Gallus gallus Integrator complex subunit 13 (INTS13)

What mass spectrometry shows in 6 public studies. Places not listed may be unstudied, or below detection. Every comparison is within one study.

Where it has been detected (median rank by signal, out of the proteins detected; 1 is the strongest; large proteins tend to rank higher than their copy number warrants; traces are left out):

midbrain; #1700 of 5800 (1 study)
bursa of Fabricius (Gallus gallus with Reticuloendotheliosis virus); #2300 of 5600 (1 study)
chondrogenic micromass culture; #2700 of 5900 (1 study)
liver; #3500 of 5300 (1 study)

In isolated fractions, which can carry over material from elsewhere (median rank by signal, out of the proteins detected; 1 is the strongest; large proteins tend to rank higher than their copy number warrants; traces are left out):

DT40 cells, chromatin; #980 of 4200 (1 study)

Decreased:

day 15 vs day 1 of chondrogenic culture, in chondrogenic micromass cultures from chicken embryonic limb bud chondroprogenitor cells: 1.8x (n=3)

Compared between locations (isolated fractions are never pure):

migrasomes (collagen) vs cell body, in Gallus gallus embryo cells: 1.9x lower (n=3)
migrasomes (trypsin) vs cell body, in Gallus gallus embryo cells: 1.9x lower (n=2)